# Human herpesvirus 1 gD, Envelope glycoprotein D [Q05059]

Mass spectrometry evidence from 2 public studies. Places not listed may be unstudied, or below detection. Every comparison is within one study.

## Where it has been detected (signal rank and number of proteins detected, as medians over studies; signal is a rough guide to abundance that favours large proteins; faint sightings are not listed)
• monocyte-derived mature dendritic cells (Homo sapiens with Human alphaherpesvirus 2)  rank 150 of 3900 (1 study)
• mature monocyte-derived dendritic cells (Homo sapiens with human herpesvirus 2)  rank 150 of 3800 (1 study)
• monocyte-derived mature dendritic cells (Homo sapiens with Human alphaherpesvirus 1)  rank 190 of 3900 (1 study)
• mature monocyte-derived dendritic cells (Homo sapiens with human herpesvirus 1)  rank 330 of 3800 (1 study)
• iPSC-derived neurons (Homo sapiens with Human alphaherpesvirus 1)  rank 2100 of 8400 (1 study)
• iPSC-derived neurons (Homo sapiens with Influenza A virus)  rank 2300 of 8200 (1 study)

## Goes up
• human iPSC-derived (KOLF2.1J) neurons differentiated for 21 days; HSV-1 (MOI 0.1, 5 days) vs mock infection: 23× (n=3)
• human iPSC-derived (KOLF2.1J) neurons differentiated for 21 days; HSV-1 (MOI 1, 5 days) vs mock infection: 18× (n=3)
• human iPSC-derived (KOLF2.1J) neurons differentiated for 21 days; HSV-1 (MOI 5, 5 days) vs mock infection: 17× (n=3)